**Voltage-dependent calcium channel gamma-3 subunit (CACNG3), Homo sapiens [O60359]**

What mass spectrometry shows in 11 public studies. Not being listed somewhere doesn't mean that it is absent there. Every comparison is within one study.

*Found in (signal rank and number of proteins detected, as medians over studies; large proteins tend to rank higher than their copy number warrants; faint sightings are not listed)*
  brain; rank 1400 of 4300 (2 studies, 940 to 1800)
  entorhinal cortex; rank 1700 of 4800 (1 study)
  prefrontal cortex; rank 2300 of 8500 (1 study)
  perirhinal cortex; rank 1800 of 4900 (1 study)
  temporal lobe; rank 1600 of 3800 (1 study)
  temporal cortex; rank 2000 of 5300 (1 study)
  CA1 region of hippocampus; rank 2000 of 5300 (1 study)
  cerebral cortex; rank 2300 of 6200 (2 studies)
  premotor cortex; rank 2000 of 3700 (1 study)
  frontal cortex; rank 2100 of 3700 (3 studies, 2000 to 2400)
  cerebellum; rank 2200 of 3900 (1 study)
  hippocampus; rank 2600 of 4700 (2 studies, 2400 to 2900)
  parietal cortex; rank 2400 of 3700 (1 study)

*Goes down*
  early-onset Alzheimer's disease vs age-matched cognitively unimpaired younger controls — post-mortem middle temporal lobe grey matter from human donors — 2x (n=11)